== Rattus norvegicus Alcohol dehydrogenase 1 (Adh1) ==

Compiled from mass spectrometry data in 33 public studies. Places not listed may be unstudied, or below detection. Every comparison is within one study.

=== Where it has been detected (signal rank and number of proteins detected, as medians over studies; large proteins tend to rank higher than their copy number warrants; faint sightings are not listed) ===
* primary hepatocytes; rank 11 of 2200 (1 study)
* liver; rank 16 of 3000 (14 studies, middle half 9 to 67)
* colon; rank 23 of 1800 (1 study)
* liver microtissues; rank 91 of 880 (1 study)
* kidney tubules; rank 480 of 5900 (1 study)
* submandibular gland; rank 450 of 4700 (1 study)
* kidney; rank 520 of 4000 (6 studies, 140 to 610)
* testis; rank 470 of 3000 (4 studies, 130 to 610)
* glomerulus; rank 760 of 6200 (1 study)
* lung; rank 700 of 5100 (3 studies, 620 to 810)
* urine; rank 780 of 1900 (1 study)
* bronchoalveolar lavage fluid; rank 620 of 1100 (1 study)
* neurointermediate lobe of pituitary; rank 2000 of 7400 (2 studies, 1800 to 2200)
* ovary; rank 1400 of 2300 (1 study)
* spleen; rank 1600 of 2600 (1 study)
* heart primordium; rank 2600 of 7200 (1 study)
* prostate; rank 2200 of 3900 (1 study)
* primitive heart tube; rank 3200 of 7100 (1 study)
* heart; rank 2600 of 4200 (3 studies, 2000 to 3400)
* trigeminal ganglion; rank 3300 of 4800 (1 study)

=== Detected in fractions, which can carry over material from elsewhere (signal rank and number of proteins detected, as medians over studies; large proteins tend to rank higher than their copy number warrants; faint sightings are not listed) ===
* primary hepatocytes, culture medium; rank 63 of 720 (1 study)
* liver, microsomes; rank 250 of 5400 (1 study)

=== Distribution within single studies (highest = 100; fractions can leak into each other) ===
* liver 100, kidney 6, testis 6, brain 6, down to spleen 1
* kidney 100, testis 69, lung 48, skeletal muscle 5

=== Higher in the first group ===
* morphine (10 mg/kg daily, 10 days) vs saline control, in liver microsomal fraction of adult male Wistar rats: 2.1× (n=3)

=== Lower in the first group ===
* TNBS-induced ulcerative colitis vs untreated control, in colon tissue of rats: 2× (n=3)
* bile acid diet (1% w/w, 10 days) vs control diet, in colonic epithelial cells isolated from male Wistar Munich rats: 1.7× (n=5)

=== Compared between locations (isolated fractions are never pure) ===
* kidney vs lung, in Rattus norvegicus: 2.7× higher (n=8, technical repeats)
* kidney vs liver, in Rattus norvegicus: 11× lower (n=3)
* liver vs brain, in Rattus norvegicus: 16× higher (n=8, technical repeats)
* lung vs kidney, in Rattus norvegicus: 2.2× lower (n=4)
* leg muscle vs kidney, in Rattus norvegicus: 17× lower (n=4)
* testis vs liver, both fresh frozen, in Rattus norvegicus: 16× lower (n=4)
* testis vs liver, in Rattus norvegicus: 13× lower (n=3)